## Alpha-tectorin-like (LOC100498542) in Xenopus tropicalis [A0A803JW58]

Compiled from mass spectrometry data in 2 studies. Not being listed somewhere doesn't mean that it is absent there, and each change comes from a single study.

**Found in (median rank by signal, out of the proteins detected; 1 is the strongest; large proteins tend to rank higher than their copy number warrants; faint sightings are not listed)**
- back skin — rank 19 of 2100 (1 study)
- toe tip with claw — rank 200 of 2100 (1 study)
- toe tip — rank 260 of 2300 (1 study)
- stratum corneum — rank 150 of 290 (1 study)

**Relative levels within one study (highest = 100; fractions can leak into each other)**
- back skin 100, toe tip with claw 8, toe tip 4

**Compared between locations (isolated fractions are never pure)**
- clawless outer toe tips vs back skin — Xenopus tropicalis — 24-fold lower (n=3)
- clawed inner toe tips vs back skin — Xenopus tropicalis — 16-fold lower (n=3)